== Protein content of laser-microdissected type I (slow) fibers from mouse skeletal muscle [1-200 of 602] ==

Frozen sections of mouse soleus and tibialis anterior were immunostained with antibodies to myosin heavy chain isoforms. Fibers expressing the slow isoform (type I, MYH7) were cut out by laser microdissection and their proteins were measured by label-free mass spectrometry. Type I fibers rely mainly on oxidative metabolism and are common in postural muscles such as the soleus.

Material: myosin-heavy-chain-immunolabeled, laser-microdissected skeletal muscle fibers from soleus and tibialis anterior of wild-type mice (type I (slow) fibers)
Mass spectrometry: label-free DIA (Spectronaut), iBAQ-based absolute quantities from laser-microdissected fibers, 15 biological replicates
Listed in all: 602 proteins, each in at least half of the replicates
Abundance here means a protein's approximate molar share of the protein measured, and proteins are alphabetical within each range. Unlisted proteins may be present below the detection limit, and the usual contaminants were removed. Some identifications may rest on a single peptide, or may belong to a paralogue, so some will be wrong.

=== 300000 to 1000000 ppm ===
Acta1 Actin, alpha skeletal muscle

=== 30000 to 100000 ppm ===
Myh1 Myosin-1
Myh7 Myosin-7
Myl3 Myosin light chain 3
Tpm1 Tropomyosin alpha-1 chain

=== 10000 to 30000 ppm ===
Actn2 Alpha-actinin-2
Myh2 Myosin-2
Myh4 Myosin-4
Myl1 Myosin light chain 1/3, skeletal muscle isoform
Myl11 Myosin regulatory light chain 11
Myl2 Myosin regulatory light chain 2, ventricular/cardiac muscle isoform
Slc25a4 ADP/ATP translocase 1
Tpm2 Tropomyosin beta chain

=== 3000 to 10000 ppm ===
Actn1 Alpha actinin 1a (Alpha-actinin-1)
Atp2a1 Sarcoplasmic/endoplasmic reticulum calcium ATPase 1
Atp2a2 Sarcoplasmic/endoplasmic reticulum calcium ATPase 2
Atp5f1a ATP synthase F(1) complex subunit alpha, mitochondrial
Atp5f1b ATP synthase F(1) complex catalytic subunit beta, mitochondrial
Cox4i1 Cytochrome c oxidase subunit 4 isoform 1, mitochondrial
Des Desmin
H4c1 Histone H4
Immt MICOS complex subunit MIC60 (Mitofilin)
Mybpc1 Myosin-binding protein C, slow-type (RIKEN cDNA 8030451F13, isoform CRA_c)
Myot Myotilin
Slc25a5 ADP/ATP translocase 2
Tnnc1 Troponin C, slow skeletal and cardiac muscles
Tpm3 Tropomyosin alpha-3 chain
Ttn Titin
Vdac1 Non-selective voltage-gated ion channel VDAC1
Vim Vimentin

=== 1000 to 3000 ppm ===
Atp5f1c ATP synthase subunit gamma
Atp5me ATP synthase F(0) complex subunit e, mitochondrial
Atp5mf ATP synthase F(0) complex subunit f, mitochondrial
Atp5mg ATP synthase F(0) complex subunit g, mitochondrial
Atp5pd ATP synthase peripheral stalk subunit d, mitochondrial
Atp5po ATP synthase peripheral stalk subunit OSCP, mitochondrial
Casq1 Calsequestrin-1
Ckm Creatine kinase M-type
Col1a1 Collagen alpha-1(I) chain
Cox5a Cytochrome c oxidase subunit 5A, mitochondrial
Cyc1 Cytochrome c1, heme protein, mitochondrial
Dlat Dihydrolipoyllysine-residue acetyltransferase component of pyruvate dehydrogenase complex, mitochondrial
Flnc Filamin-C
Gapdh Glyceraldehyde-3-phosphate dehydrogenase
Hadha Trifunctional enzyme subunit alpha, mitochondrial
Hadhb Trifunctional enzyme subunit beta, mitochondrial
Ldb3 LIM domain-binding protein 3
Mcu Calcium uniporter protein, mitochondrial
Myh7b Myosin-7B
Myom1 Myomesin-1
Myom3 Myomesin-3
Myoz1 Myozenin-1
Myoz2 Myozenin-2
Ndufs1 NADH-ubiquinone oxidoreductase 75 kDa subunit, mitochondrial
Neb Nebulin
Plec Plectin
Uqcrc1 Cytochrome b-c1 complex subunit 1, mitochondrial
Uqcrc2 Cytochrome b-c1 complex subunit 2, mitochondrial
Uqcrfs1 Cytochrome b-c1 complex subunit Rieske, mitochondrial
Vwa8 von Willebrand factor A domain-containing protein 8

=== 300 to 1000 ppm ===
Acadvl Very long-chain specific acyl-CoA dehydrogenase, mitochondrial
Actn3 Alpha-actinin-3
Agpat3 1-acyl-sn-glycerol-3-phosphate acyltransferase gamma
Apoo MICOS complex subunit Mic26
Atp1a1 Sodium/potassium-transporting ATPase subunit alpha-1
Atp1a2 Sodium/potassium-transporting ATPase subunit alpha-2
Atp1b1 Sodium/potassium-transporting ATPase subunit beta-1
Atp5f1d ATP synthase F(1) complex subunit delta, mitochondrial
Atp5mk ATP synthase F(0) complex subunit k, mitochondrial
Atp5pb ATP synthase peripheral stalk subunit b, mitochondrial
Atp5pf ATP synthase peripheral stalk subunit F6, mitochondrial
Bdh1 D-beta-hydroxybutyrate dehydrogenase, mitochondrial
Capzb F-actin-capping protein subunit beta
Cd36 Platelet glycoprotein 4
Ckmt2 Creatine kinase S-type, mitochondrial
Col1a2 Collagen alpha-2(I) chain
Col4a2 Collagen alpha-2(IV) chain
Col6a1 Collagen alpha-1(VI) chain
Col6a2 Collagen alpha-2(VI) chain
Col6a3 Collagen, type VI, alpha 3
Cox6b1 Cytochrome c oxidase subunit 6B1
Cox6c Cytochrome c oxidase subunit 6C
Cpt1b Carnitine O-palmitoyltransferase 1, muscle isoform
Cryab Alpha-crystallin B chain
Dlst Dihydrolipoyllysine-residue succinyltransferase component of 2-oxoglutarate dehydrogenase complex, mitochondrial
Dmd Dystrophin
Ech1 Delta(3,5)-Delta(2,4)-dienoyl-CoA isomerase, mitochondrial
Eef1a1 Elongation factor 1-alpha 1
Efl1 Elongation factor-like GTPase 1
Eno1 Alpha-enolase
Eno3 Beta-enolase
Fbn1 Fibrillin-1
Flnb Filamin-B
Got2 Aspartate aminotransferase, mitochondrial
H1-0 Histone H1.0
H1-4 Histone H1.4
Hbb-bs Beta-globin (Globin a1) (Hemoglobin, beta adult s chain) (Hemoglobin, beta adult t chain)
Hdac4 Histone deacetylase 4
Hhatl Protein-cysteine N-palmitoyltransferase HHAT-like protein
Hspa8 Heat shock cognate 71 kDa protein
Hspg2 Basement membrane-specific heparan sulfate proteoglycan core protein
Idh2 Isocitrate dehydrogenase [NADP], mitochondrial
Klhl41 Kelch-like protein 41
Lamb2 Laminin subunit beta-2
Lamc1 Laminin subunit gamma-1
Lmna Prelamin-A/C
Lrpprc Leucine-rich PPR motif-containing protein, mitochondrial
Macroh2a1 Core histone macro-H2A.1
Mb Myoglobin
Mdh1 Malate dehydrogenase, cytoplasmic
Mtatp8 ATP synthase F(0) complex subunit 8
Mtch2 Mitochondrial carrier homolog 2
Mybpc2 Myosin-binding protein C, fast-type
Mybph Myosin-binding protein H
Myl6b Myosin light chain 6B
Myom2 Myomesin 2
Ndufa10 NADH dehydrogenase [ubiquinone] 1 alpha subcomplex subunit 10, mitochondrial
Ndufa13 NADH dehydrogenase [ubiquinone] 1 alpha subcomplex subunit 13
Ndufa2 NADH dehydrogenase [ubiquinone] 1 alpha subcomplex subunit 2
Ndufa8 NADH dehydrogenase [ubiquinone] 1 alpha subcomplex subunit 8
Ndufb10 NADH dehydrogenase [ubiquinone] 1 beta subcomplex subunit 10
Ndufb2 NADH dehydrogenase [ubiquinone] 1 beta subcomplex subunit 2, mitochondrial
Ndufb3 NADH dehydrogenase [ubiquinone] 1 beta subcomplex subunit 3
Ndufb4 NADH dehydrogenase [ubiquinone] 1 beta subcomplex subunit 4
Ndufb7 NADH dehydrogenase [ubiquinone] 1 beta subcomplex subunit 7
Ndufb8 NADH dehydrogenase [ubiquinone] 1 beta subcomplex subunit 8, mitochondrial
Ndufc2 NADH dehydrogenase [ubiquinone] 1 subunit C2
Ndufs2 NADH dehydrogenase [ubiquinone] iron-sulfur protein 2, mitochondrial
Ndufs3 NADH dehydrogenase [ubiquinone] iron-sulfur protein 3, mitochondrial
Ndufs5 NADH dehydrogenase [ubiquinone] iron-sulfur protein 5
Ndufs8 NADH dehydrogenase [ubiquinone] iron-sulfur protein 8, mitochondrial
Ndufv2 NADH dehydrogenase [ubiquinone] flavoprotein 2, mitochondrial
Ndufv3 NADH dehydrogenase [ubiquinone] flavoprotein 3, mitochondrial
Nnt NAD(P) transhydrogenase, mitochondrial
Obscn Obscurin
Pdha1 Pyruvate dehydrogenase E1 component subunit alpha, somatic form, mitochondrial
Pdhb Pyruvate dehydrogenase E1 component subunit beta, mitochondrial
Phb2 Prohibitin-2
Pkm Pyruvate kinase PKM
Psmd11 26S proteasome non-ATPase regulatory subunit 11
Pygm Glycogen phosphorylase, muscle form
Q8BWType
Rpl10a Ribosomal protein
Rps3 Small ribosomal subunit protein uS3
Rps8 Small ribosomal subunit protein eS8
Rtn2 Reticulon-2
Samm50 Sorting and assembly machinery component 50 homolog
Sccpdh Saccharopine dehydrogenase-like oxidoreductase
Sdha Succinate dehydrogenase [ubiquinone] flavoprotein subunit, mitochondrial
Sdhb Succinate dehydrogenase [ubiquinone] iron-sulfur subunit, mitochondrial
Slc25a11 Mitochondrial 2-oxoglutarate/malate carrier protein
Slc25a12 Electrogenic aspartate/glutamate antiporter SLC25A12, mitochondrial
Slc25a20 Mitochondrial carnitine/acylcarnitine carrier protein
Srl Sarcalumenin
Synpo Synaptopodin
Synpo2 Synaptopodin-2
Tcap Telethonin
Tmod4 Tropomodulin-4
Tnnc2 Troponin C, skeletal muscle
Tnni2 Troponin I, fast skeletal muscle
Trim72 Tripartite motif-containing protein 72
Tubb4b Tubulin beta-4B chain
Uqcr10 Cytochrome b-c1 complex subunit 9
Uqcrq Cytochrome b-c1 complex subunit 8

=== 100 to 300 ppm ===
Abcb8 Mitochondrial potassium channel ATP-binding subunit
Ampd1 AMP deaminase 1
Aspn Asporin
Ca3 Carbonic anhydrase 3
Capza2 F-actin-capping protein subunit alpha-2
Chchd3 MICOS complex subunit Mic19
Cisd1 CDGSH iron-sulfur domain-containing protein 1
Col4a1 Collagen alpha-1(IV) chain
Coq8a Atypical kinase COQ8A, mitochondrial
Cox7a2 Cytochrome c oxidase subunit 7A2, mitochondrial
Dcn Decorin
Dync1h1 Cytoplasmic dynein 1 heavy chain 1
Gsn Gelsolin
Hsp90ab1 Heat shock protein HSP 90-beta
Hspb6 Heat shock protein beta-6
Idh3b Isocitrate dehydrogenase
Jph2 Junctophilin-2
Lama2 Laminin subunit alpha-2
Lum Lumican
Mdh2 Malate dehydrogenase, mitochondrial
Mtco2 Cytochrome c oxidase subunit 2
Naca Nascent polypeptide-associated complex subunit alpha, muscle-specific form
Ndufa6 NADH dehydrogenase [ubiquinone] 1 alpha subcomplex subunit 6
Ndufb5 NADH dehydrogenase [ubiquinone] 1 beta subcomplex subunit 5, mitochondrial
Ndufs6 NADH dehydrogenase [ubiquinone] iron-sulfur protein 6, mitochondrial
Ndufs7 NADH dehydrogenase [ubiquinone] iron-sulfur protein 7, mitochondrial
Nid1 Nidogen-1
Ogdh 2-oxoglutarate dehydrogenase complex component E1
Pdlim7 PDZ and LIM domain 7, isoform CRA_f (PDZ and LIM domain protein 7) (Pdlim7 protein)
Pfkm ATP-dependent 6-phosphofructokinase, muscle type
Phb1 Prohibitin 1
Rpl14 Large ribosomal subunit protein eL14
Rpl7a Large ribosomal subunit protein eL8
Rplp0 Large ribosomal subunit protein uL10
Rps16 Small ribosomal subunit protein uS9
Rps9 Small ribosomal subunit protein uS4

Skeletal actin dominates, followed by myosin heavy and light chains, tropomyosins and alpha-actinin-2, with mitochondrial ATP synthase subunits and ADP/ATP translocases prominent among non-sarcomeric proteins. The fast isoform MYH1 slightly outranks the slow marker MYH7, and MYH2 and MYH4 are also substantial. Myosin heavy chain isoforms share much of their sequence, so the split of signal among them is approximate, but this probably also reflects fast fibers cut along with slow ones. Values are shares of each sample's total protein, not absolute amounts.